Title: ppan Peter pan homolog (Drosophila) in Danio rerio

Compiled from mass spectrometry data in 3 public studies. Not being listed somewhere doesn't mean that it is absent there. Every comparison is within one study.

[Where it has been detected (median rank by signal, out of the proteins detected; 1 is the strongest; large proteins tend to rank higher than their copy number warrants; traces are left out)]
- liver — #2100 of 5200 (1 study)
- PAC2 cells — #3700 of 6400 (1 study)
- larval trunk — #3800 of 5700 (1 study)

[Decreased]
- day 28 (late stationary phase) vs day 4 (early exponential phase), in zebrafish PAC2 embryonic cell line cultured cells: 1.6× (n=3)
- day 18 (early stationary phase) vs day 7 (mid-exponential phase), in zebrafish PAC2 embryonic cell line cultured cells: 1.5× (n=3)